== CHLRE_12g495500v5 – Uncharacterized protein, Chlamydomonas reinhardtii ==

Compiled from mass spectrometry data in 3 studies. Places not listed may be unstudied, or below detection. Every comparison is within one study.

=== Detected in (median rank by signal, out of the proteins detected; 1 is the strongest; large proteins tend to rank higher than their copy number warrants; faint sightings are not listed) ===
  cultured cells [no. 3400 of 11000 (1 study)]

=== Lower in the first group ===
  Chlamydomonas reinhardtii cells grown photoautotrophically in TP medium (strains CC-124, CC-125 and CC-4375 IFT46::YFP) | high light for 24 h vs normal light | quantified only in normal light (n=12)

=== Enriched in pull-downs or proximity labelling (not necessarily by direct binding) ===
  anti-HA pull-downs from Chlamydomonas reinhardtii cells | HA-tagged uL5 pull-down (chloramphenicol) vs untagged control pull-down | 12× (n=3)
  anti-HA pull-downs from Chlamydomonas reinhardtii cells | HA-tagged uS3 pull-down (chloramphenicol) vs wild-type untagged control pull-down | quantified only in uS3 chloramphenicol (n=3)